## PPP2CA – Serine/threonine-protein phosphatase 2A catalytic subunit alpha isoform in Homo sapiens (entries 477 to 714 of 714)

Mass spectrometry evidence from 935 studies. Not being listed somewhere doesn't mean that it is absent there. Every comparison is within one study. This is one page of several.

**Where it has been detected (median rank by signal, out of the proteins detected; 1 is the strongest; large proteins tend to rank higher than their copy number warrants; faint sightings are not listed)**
- Calu-3 cells (Homo sapiens with Severe acute respiratory syndrome coronavirus 2) | no. 2400 of 7400 (4 studies, 580 to 4100)
- leukemic stem/progenitor cells | no. 2500 of 7800 (1 study)
- iPSC-derived neuronal cells | no. 2400 of 7600 (1 study)
- left atrium | no. 2000 of 5300 (1 study)
- cancer cell lines | no. 2300 of 6900 (2 studies, 2200 to 2500)
- esophagus | no. 1800 of 4100 (2 studies, 620 to 3000)
- colorectal cancer organoids | no. 1700 of 3700 (2 studies, 400 to 3100)
- TIG-3 cells | no. 2300 of 6700 (1 study)
- lung endothelial cells | no. 2700 of 8500 (1 study)
- SUM159PT cells | no. 2300 of 6400 (3 studies, 500 to 3500)
- BJ-5ta cells | no. 2300 of 6400 (1 study)
- AGS cells | no. 2100 of 5300 (3 studies, 1700 to 2100)
- iPSC-derived microglia | no. 2400 of 6700 (2 studies, 2100 to 2600)
- THP-1 macrophages (Homo sapiens with Vaccinia virus) | no. 2500 of 7200 (1 study)
- dermal microvascular endothelial cells | no. 2400 of 6700 (2 studies, 580 to 4200)
- DAOY cells | no. 2500 of 7000 (1 study)
- Huh7 cells (Homo sapiens with Severe acute respiratory syndrome coronavirus 2) | no. 2300 of 5900 (2 studies, 910 to 3600)
- meibomian gland carcinoma cells | no. 1800 of 3800 (1 study)
- Huh7 cells | no. 2500 of 7400 (8 studies, middle half 970 to 3800)
- OKF6/TERT1 cells | no. 1900 of 4100 (1 study)
- THP-1 macrophages | no. 2100 of 4900 (7 studies, 280 to 2700)
- HPNE cells | no. 2100 of 4900 (1 study)
- BT-549 cells | no. 2600 of 7200 (2 studies, 1000 to 4200)
- naive T cells | no. 2300 of 5400 (1 study)
- Caco-2 cells | no. 2700 of 7100 (2 studies, 2300 to 3100)
- blood outgrowth endothelial cells | no. 2900 of 8300 (1 study)
- iPSC-derived astrocytes (Homo sapiens with JC polyomavirus) | no. 2800 of 7600 (1 study)
- CD4+CCR6+ T cells | no. 2300 of 5000 (1 study)
- iPSC-derived astrocytes | no. 2700 of 6800 (3 studies, 2300 to 3200)
- cartilage chondrocytes | no. 1800 of 3100 (1 study)
- low-grade serous ovarian carcinoma cell lines | no. 2400 of 5500 (1 study)
- Panc 10.05 cells | no. 2400 of 5500 (1 study)
- LN-229 cells | no. 1800 of 2900 (1 study)
- placenta barrier model | no. 2800 of 7000 (1 study)
- right atrium | no. 2500 of 5300 (1 study)
- LS180 cells | no. 3500 of 11000 (1 study)
- cortical organoids | no. 2400 of 4900 (3 studies, 1700 to 2800)
- mobilized peripheral blood CD34+ cells | no. 3100 of 8300 (1 study)
- brain endothelial cells | no. 3200 of 8500 (1 study)
- cultured breast cell line | no. 2900 of 6900 (1 study)
- 3D bone model | no. 2000 of 3300 (1 study)
- synovial membrane | no. 3000 of 7000 (1 study)
- motor cortex | no. 2000 of 3000 (1 study)
- RC-K8 cells | no. 3200 of 7800 (1 study)
- hippocampus | no. 2300 of 4100 (3 studies, 690 to 2800)
- ovarian carcinoma | no. 2400 of 4400 (1 study)
- microglia | no. 3100 of 7200 (1 study)
- liver endothelial cells | no. 3400 of 8400 (1 study)
- kidney endothelial cells | no. 3500 of 8500 (1 study)
- midbrain organoids | no. 3000 of 6300 (1 study)
- HSMM-C3 cells | no. 2400 of 4100 (1 study)
- glomeruli | no. 2400 of 3800 (2 studies, 800 to 3900)
- MEG-01 cells | no. 3300 of 7300 (2 studies, 2100 to 4500)
- Ishikawa cells | no. 3200 of 6800 (1 study)
- Huh1 cells | no. 3000 of 5900 (2 studies, 1200 to 4700)
- Calu-3 cells | no. 3400 of 7400 (2 studies, 3200 to 3500)
- iPSC-derived neural cells | no. 3600 of 8300 (1 study)
- stem cell-derived cardiomyocyte aggregates | no. 2500 of 4000 (1 study)
- NALM-6 cells | no. 3600 of 8100 (1 study)
- pericytes | no. 3200 of 6500 (1 study)
- MCF7 and T47D cells | no. 3500 of 7400 (1 study)
- medulloblastoma | no. 3600 of 7700 (2 studies, 2100 to 5100)
- DKFZ-BT40 cells | no. 3100 of 5600 (1 study)
- urothelial cells (Homo sapiens with BK polyomavirus) | no. 3600 of 7500 (1 study)
- urothelial cells | no. 3600 of 7500 (1 study)
- cardiac endothelial cells | no. 3800 of 8400 (1 study)
- pericytes (Homo sapiens with Severe acute respiratory syndrome coronavirus 2) | no. 3400 of 6500 (1 study)
- pericytes (Homo sapiens with Human immunodeficiency virus 1 with Severe acute respiratory syndrome coronavirus 2) | no. 3500 of 6500 (1 study)
- Hep3B2.1-7 cells | no. 3700 of 6600 (1 study)
- fibroblasts (Homo sapiens with human cytomegalovirus) | no. 3700 of 6600 (1 study)
- craniopharyngioma | no. 3300 of 5300 (1 study)
- COR-L24 cells | no. 4300 of 8500 (1 study)
- Huh7 cells (Homo sapiens with MERS coronavirus) | no. 3800 of 6900 (1 study)
- A549 cells (Homo sapiens with Human adenovirus C serotype 5) | no. 3500 of 5600 (1 study)
- DKFZ-BT66 cells | no. 3600 of 5700 (1 study)
- renal proximal tubular epithelial cells (Homo sapiens with BK polyomavirus) | no. 4100 of 7500 (1 study)
- Huh7 cells (Homo sapiens with SARS coronavirus) | no. 3800 of 6500 (1 study)
- renal proximal tubular epithelial cells | no. 4200 of 7500 (1 study)
- A549 cells (Homo sapiens with Simian adenovirus Y25 with Severe acute respiratory syndrome coronavirus 2) | no. 3900 of 6400 (1 study)
- tumor | no. 3900 of 6200 (1 study)
- pelvis | no. 3700 of 5400 (1 study)
- 1BR3-hTERT cells | no. 4300 of 7400 (1 study)
- SNU-387 cells | no. 4000 of 6300 (2 studies, 3200 to 4800)
- SNU-423 cells | no. 4200 of 6600 (1 study)
- HFFF-TERT fibroblasts | no. 4400 of 6900 (2 studies, 3400 to 5500)
- GSC456 glioblastoma stem cells | no. 4500 of 7000 (1 study)
- HFFF-TERT fibroblasts (Homo sapiens with Vaccinia virus) | no. 4400 of 6900 (2 studies, 3400 to 5500)
- TT cells | no. 4900 of 8100 (1 study)
- mesangial cells | no. 4600 of 6800 (1 study)
- medulloblastoma tumor | no. 5200 of 8300 (1 study)
- valve interstitial cells | no. 5000 of 7600 (1 study)
- MEL202 R625G-DEG cells | no. 5300 of 7900 (1 study)
- KYSE-270 cells | no. 5400 of 8300 (1 study)

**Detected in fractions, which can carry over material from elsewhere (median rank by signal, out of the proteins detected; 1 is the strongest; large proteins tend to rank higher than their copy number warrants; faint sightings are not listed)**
- HEK293 cells, cytosol | no. 220 of 3500 (1 study)
- MHCC97L cells, extracellular vesicles | no. 190 of 1500 (1 study)
- NBL-S cells, plasma membrane | no. 340 of 4800 (1 study)
- HEK293F cells, cytoplasm | no. 380 of 5700 (1 study)
- KE-37 cells, centrosomes | no. 280 of 3000 (1 study)
- MDA-MB-231 cells, cytosol | no. 340 of 4200 (1 study)
- MHCCLM3 cells, extracellular vesicles | no. 200 of 1500 (1 study)
- retina, extracellular vesicles | no. 190 of 1300 (1 study)
- 16HBE14o- cells, extracellular vesicles | no. 160 of 830 (1 study)
- engineered vascular tissue, ECM-enriched extract (guanidine) | no. 500 of 7800 (1 study)
- NB-EBC1 cells, plasma membrane | no. 410 of 5000 (1 study)
- MIHA cells, extracellular vesicles | no. 250 of 1800 (1 study)
- LNCaP cells, extracellular vesicles | no. 380 of 3800 (1 study)
- Jurkat cells, extracellular vesicles | no. 350 of 3100 (2 studies, 260 to 430)
- NGP cells, plasma membrane | no. 480 of 5500 (1 study)
- U2OS cells, microtubule-enriched residue | no. 370 of 2800 (1 study)
- engineered vascular tissue, soluble extract | no. 630 of 8100 (1 study)
- HEK293T cells, extracellular vesicles | no. 330 of 2100 (2 studies, 320 to 340)
- neuroblastoma xenograft, plasma membrane | no. 480 of 4300 (1 study)
- AGS cells, extracellular vesicles (Homo sapiens with Helicobacter pylori) | no. 300 of 1600 (1 study)
- SK-N-BE(2)-C cells, plasma membrane | no. 530 of 4900 (1 study)
- HIPEC cells, extracellular vesicles (Homo sapiens with Human betaherpesvirus 5) | no. 370 of 2300 (1 study)
- U2OS cells, nucleus | no. 440 of 3100 (1 study)
- Kelly cells, plasma membrane | no. 470 of 3400 (1 study)
- MEG-01 cells, secretome | no. 400 of 2300 (1 study)
- LAPC-4 cells, extracellular vesicles | no. 620 of 5600 (1 study)
- virions (Zaire ebolavirus with Homo sapiens) | no. 490 of 3300 (1 study)
- seminal plasma, extracellular vesicles | no. 400 of 2200 (1 study)
- 16HBE14o- cells, microvesicles | no. 530 of 3800 (1 study)
- frontal cortex, sarkosyl-insoluble fraction | no. 400 of 2100 (1 study)
- MOLM-14 cells, extracellular vesicles | no. 460 of 2800 (1 study)
- apoptotic bodies, extracellular vesicles | no. 430 of 2200 (1 study)
- OVCAR-8 cells, cell surface | no. 330 of 1300 (1 study)
- HIPEC cells, extracellular vesicles | no. 430 of 2200 (1 study)
- K562 cells, lysosomal insoluble fraction | no. 550 of 3600 (1 study)
- HEK293 cells, soluble fraction | no. 610 of 4200 (1 study)
- virions (Human betaherpesvirus 5 with Homo sapiens) | no. 500 of 2800 (1 study)
- frontal cortex, aggregate-depleted supernatant | no. 370 of 1500 (1 study)
- IMR-5 cells, plasma membrane | no. 640 of 4500 (1 study)
- AGS cells, extracellular vesicles | no. 360 of 1400 (1 study)
- SW480 cells, culture medium | no. 700 of 5100 (1 study)
- H522 cells, culture medium | no. 350 of 1300 (1 study)
- cerebral cortex, synaptoneurosomes | no. 730 of 5400 (1 study)
- MDA-MB-231 cells, culture medium | no. 520 of 2700 (1 study)
- KM12L4a cells, culture medium | no. 530 of 2700 (1 study)
- Expi293F cells, extracellular vesicles | no. 540 of 2900 (1 study)
- MDA-MB-231 cells, extracellular vesicles | no. 450 of 1900 (3 studies, 300 to 500)
- BLaER1 cells, chromatin | no. 710 of 4800 (1 study)
- brain microvascular endothelial cells, extracellular vesicles | no. 560 of 2900 (1 study)
- MCF-7 cells, extracellular vesicles | no. 510 of 2300 (2 studies, 500 to 520)
- pancreatic ductal adenocarcinoma cells, secretome | no. 600 of 3100 (1 study)
- PC-3 cells, extracellular vesicles | no. 660 of 3600 (1 study)
- HPDE cells, culture medium | no. 490 of 2000 (1 study)
- SH-SY5Y cells, plasma membrane | no. 760 of 4600 (1 study)
- RKO cells, culture medium | no. 520 of 2200 (1 study)
- Huh7 cells, culture medium | no. 420 of 1400 (1 study)
- 16HBE14o- cells, microvesicles (Homo sapiens with Mycobacteroides abscessus) | no. 780 of 4500 (1 study)
- vascular smooth muscle cells, extracellular vesicles | no. 720 of 3900 (1 study)
- NLF cells, plasma membrane | no. 770 of 4300 (1 study)
- urine, extracellular vesicles | no. 490 of 1700 (1 study)
- HNSCC cell lines, culture medium | no. 660 of 3000 (1 study)
- cerebral cortex, sarkosyl-insoluble fraction | no. 520 of 1800 (1 study)
- HD-MB03 cells, nucleus | no. 570 of 2200 (1 study)
- SUIT-2 cells, culture medium | no. 540 of 1900 (1 study)
- glioblastoma cells, culture medium | no. 620 of 2300 (2 studies, 610 to 630)
- MDA-MB-468 cells, culture medium | no. 660 of 2400 (1 study)
- HEK293F cells, nucleus | no. 970 of 5100 (1 study)
- T128 cells, cell surface | no. 710 of 2800 (1 study)
- kidney organoids, cellular fraction | no. 900 of 4100 (1 study)
- HCT116 cells, cytoplasm | no. 750 of 2700 (1 study)
- spinal cord, synaptoneurosomes | no. 1100 of 5500 (1 study)
- HEK293T cells, REEP5-positive ER membrane vesicles | no. 920 of 3700 (1 study)
- kidney organoids, extracellular matrix | no. 930 of 3500 (1 study)
- MDA-MB-231 cells, membranes | no. 1000 of 4300 (1 study)
- PC-3 cells, membranes | no. 1100 of 4600 (1 study)
- HEK293 cells, mitochondria | no. 1000 of 3600 (2 studies, 840 to 1200)
- HEK293T cells, microsomes | no. 1400 of 6400 (1 study)
- HEK293 cells, chromatin | no. 1200 of 4500 (1 study)

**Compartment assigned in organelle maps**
- cytosol | HFFF2 cells, HEK293 cells, SGBS adipocytes, HaCaT cells, CFBE41o- cells, A549 cells
- cytoplasm | MRC-5 cells, fibroblasts

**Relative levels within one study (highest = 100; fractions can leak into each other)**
- RS4;11 cells 100, MV4-11 cells 85, OCI-AML5 cells 73, ME-1 cells 73, down to SET-2 cells 42
- vertebra 100, skull 91, pelvis 42
- HLE cells 100, HLF cells 70, PLC/PRF/5 cells 69, SNU-182 cells 63, down to Huh7 cells 37
- SW1990 cells 100, MIA PaCa-2 cells 91, HPAC cells 51, AsPC-1 cells 43, down to PANC-1 cells 30

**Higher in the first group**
- PeS-9 (4 µM, 48 h) vs DMSO vehicle — human 22Rv1 prostate cancer cells — 1.7× (n=3)
- SARS-CoV-2 infection (24 h) vs mock — human Calu-3 cells — 1.3× (n=3)
- neurons vs neural progenitor cells — cortical neurons differentiated from human induced pluripotent stem cells vs neural progenitor cells differentiated from human induced pluripotent stem cells — 1.7× (n=6)
- rosiglitazone vs solvent control — adipocytes differentiated in culture from stromal vascular fraction cells of human subcutaneous adipose tissue — 3× (n=7)
- MG132 vs DMSO in cysteine-free medium — human HEK293T cells — 1.5× (n=4)
- iPSC 201B7 vs parental dermal fibroblasts — human induced pluripotent stem cells 201B7 vs human dermal fibroblasts HDF1388 in culture — 1.7× (n=3)
- day 60 vs day 5 of maturation, cTnC D65A mutant — human iPSC-derived cardiomyocytes — 1.6× (n=3)
- day 14 of neuronal differentiation vs undifferentiated iPSCs — human KOLF2.1J iPSCs differentiated into neurons in culture — 1.5× (n=5)
- day 21 of neuronal differentiation vs undifferentiated iPSCs — human KOLF2.1J iPSCs differentiated into neurons in culture — 1.6× (n=5)
- ATP6V1E1 knockdown vs non-targeting control — lysosomes isolated by Lyso-IP from human K562 CRISPRi cells (total lysosomal extract) — 1.6× (n=3)
- severe alcohol-related hepatitis vs healthy liver — RIPA-soluble protein fraction of human liver tissue — 1.7× (n=11)
- severe alcohol-related hepatitis vs alcohol-related cirrhosis — RIPA-soluble protein fraction of human liver tissue — 1.9× (n=12)
- acinar cell carcinoma vs normal — formalin-fixed paraffin-embedded pancreas tissue from people — 1.8× (n=9)
- 2 days after wounding vs 1 day after wounding — full-thickness skin biopsies from leg wounds of healthy older adults — 1.5× (n=14)
- 7 days after wounding vs 1 day after wounding — full-thickness skin biopsies from leg wounds of healthy older adults — 1.4× (n=14)
- periprosthetic joint infection vs non-infectious arthroplasty failure — sonicate fluid from arthroplasty components removed at revision surgery from people — 1.9× (n=24)
- Semliki Forest virus infection vs mock — human THP-1 cells — 1.9× (n=4)

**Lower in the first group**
- 90 days of differentiation vs undifferentiated stem cells — human neocortex-derived neuroepithelial stem cell cultures — 24× (n=3)
- 120 days of differentiation vs undifferentiated stem cells — human neocortex-derived neuroepithelial stem cell cultures — 2.2× (n=2)
- cerebral amyloid angiopathy vs non-demented controls (Braak 0-3) — frontal cortex tissue homogenates from human donors — 1.5× (n=5)
- passage 0 vs day 17 of differentiation — human induced pluripotent stem cells differentiated into keratinocytes in culture — 1.8× (n=5)
- day 4 of differentiation vs day 0 iPSCs — human Ff-I01 iPSCs differentiated into hepatocyte-like cells in 2D culture — 1.6× (n=2)
- day 7 of differentiation vs day 0 iPSCs — human Ff-I01 iPSCs differentiated into hepatocyte-like cells in 2D culture — 3× (n=3)
- day 9 of differentiation vs day 0 iPSCs — human Ff-I01 iPSCs differentiated into hepatocyte-like cells in 2D culture — 3× (n=3)
- day 11 of differentiation vs day 0 iPSCs — human Ff-I01 iPSCs differentiated into hepatocyte-like cells in 2D culture — 4.1× (n=3); this study has 3 more such comparisons
- formalin-fixed paraffin-embedded vs fresh frozen preservation — WHO grade I meningioma tumour tissue from patients — 1.6× (n=8)
- doxycycline-induced EWSR1-FLI1 knockdown vs untreated — human MHH-ES-1 Ewing sarcoma cells with doxycycline-inducible EWSR1-FLI1 shRNA — 1.5× (n=3)
- 10 µM TBBPA vs DMSO (8 days) — in vitro differentiated human SGBS adipocytes — 1.6× (n=4)
- 10 µM TCBPA vs DMSO (8 days) — in vitro differentiated human SGBS adipocytes — 1.6× (n=4)
- doxycycline-induced EWSR1-FLI1 knockdown vs untreated — human SK-ES-1 Ewing sarcoma cells with doxycycline-inducible EWSR1-FLI1 shRNA — 1.5× (n=3)
- 500 nM decitabine vs untreated — human SKOV3-IP1 ovarian cancer cells — 1.6× (n=3)
- temozolomide for 6 days vs untreated — human U251 glioblastoma cells under continuous temozolomide treatment — 3.7× (n=5)
- TBXT-inhibiting DARPin D4 vs control DARPin E3_5, both with non-targeting sgRNA — human UM-Chor1 chordoma cells expressing Cas9 — 1.8× (n=3)
- TBXT-inhibiting DARPin D4 vs control DARPin E3_5, both with IGFBP3 knockout — human UM-Chor1 chordoma cells expressing Cas9 — 1.7× (n=3)

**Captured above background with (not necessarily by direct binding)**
- FLAG-BAD pull-down vs empty vector pull-down — anti-FLAG pull-downs from human HCT116 colon cancer cells — 3.2× (n=6)
- TTC33-EGFP pull-down vs non-tagged control — anti-GFP pull-downs from human HEK293-derived cells — quantified only in TTC33-EGFP (n=3)
- eGFP-FAN1 pull-down vs parental cells without GFP-FAN1 — GFP-Trap pull-downs from nuclear-enriched extracts of human HEK293 Flp-In T-REx cells — 7.2× (n=4)
- MBP-TTC33 pull-down vs empty-vector control — pull-downs from human HEK293 cells — quantified only in MBP-TTC33 (n=2)
- 3xFLAG-DIDO1 pull-down vs empty vector — anti-FLAG pull-downs from human HEK293T cells transiently transfected with 3xFLAG constructs — 15× (n=3)
- 3xFLAG-DIDO2 pull-down vs empty vector — anti-FLAG pull-downs from human HEK293T cells transiently transfected with 3xFLAG constructs — 5.2× (n=3)
- 3xFLAG-DIDO2 ΔN pull-down vs empty vector — anti-FLAG pull-downs from human HEK293T cells transiently transfected with 3xFLAG constructs — 3× (n=3)
- 3xFLAG-DIDO3 pull-down vs empty vector — anti-FLAG pull-downs from human HEK293T cells transiently transfected with 3xFLAG constructs — 9.2× (n=3); this study has 2 more such comparisons
- AKAP2 pull-down vs empty vector pull-down — Strep-Tactin pull-downs from human HEK293T cells — 26× (n=3)
- FLAG-BAD pull-down vs empty vector pull-down — anti-FLAG pull-downs from human HKE3 colon cancer cells — 9.6× (n=6)
- FLAG-GFP PPP2R1A pull-down vs FLAG-GFP alone — FLAG-GFP tandem affinity purifications from human MCF10A cells — quantified only in MCF10A PPP2R1A (n=3)
- WSC tandem affinity purification vs control purification — FLAG-PC tandem affinity purifications from human MCF10A cells expressing FLAG-GFP PPP2R1A — quantified only in WSC purification (n=2)
- FLAG-GFP PPP2R1A pull-down vs FLAG-GFP alone — FLAG-GFP tandem affinity purifications from human MDA-MB-231 cells — quantified only in MDA PPP2R1A (n=3)
- surface-biotinylated capture vs control capture, hypoxia — streptavidin pull-downs from patient-derived glioblastoma culture U3017MG — quantified only in Surface hypoxia (n=3)
- endocytosed biotinylated capture vs control capture, hypoxia — streptavidin pull-downs from patient-derived glioblastoma culture U3017MG — quantified only in Endocytosed hypoxia (n=3)
- surface-biotinylated capture vs control capture, hypoxia — streptavidin pull-downs from human U87MG glioma cells — 6.4× (n=3)
- endocytosed biotinylated capture vs control capture, normoxia — streptavidin pull-downs from human U87MG glioma cells — 2.5× (n=3)
- endocytosed biotinylated capture vs control capture, hypoxia — streptavidin pull-downs from human U87MG glioma cells — 5.2× (n=3)

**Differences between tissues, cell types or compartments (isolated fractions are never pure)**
- exomeres vs extracellular vesicle pellet, 2D culture — conditioned medium of human DiFi colorectal cancer cells — 2.5× lower (n=3)
- supermeres vs extracellular vesicle pellet, 2D culture — conditioned medium of human DiFi colorectal cancer cells — 6.6× lower (n=3)
- HBMEC/ciB vs hCMEC/D3 plasma membrane — Homo sapiens plasma membrane — 1.6× higher (n=3)
- nuclear fraction vs cytoplasmic fraction — Homo sapiens HEK293F cells — 2.5× lower (n=4)
- MoVes vs small EVs — extracellular vesicles from human MDA-MB-231 breast cancer cells — 1.8× lower (n=3)
- ductal organoids vs exocrine tissue — Homo sapiens — 2.6× lower (n=2)
- type II vs type I fibers, before training — Homo sapiens skeletal muscle — 1.5× lower (n=12)
- skull vs pelvis — Homo sapiens — 2.1× higher (n=15)